# rpmD (Large ribosomal subunit protein uL30) in Streptococcus pneumoniae [Q97SU4]

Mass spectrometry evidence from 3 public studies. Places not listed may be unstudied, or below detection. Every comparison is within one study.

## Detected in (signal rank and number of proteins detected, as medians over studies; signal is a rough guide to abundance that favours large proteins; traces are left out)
  cultured cells: no. 150 of 1100 (3 studies, 81 to 280)

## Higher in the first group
  Streptococcus pneumoniae strain BHN100 cultured to exponential phase; in vivo-mimicking metal medium (IVM-CDM) vs standard CDM: 1.5x (n=3)

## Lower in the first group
  Streptococcus pneumoniae serotype 2 strain D39 cells; SPD_0839 overexpression vs empty plasmid control: 1.6x (n=3)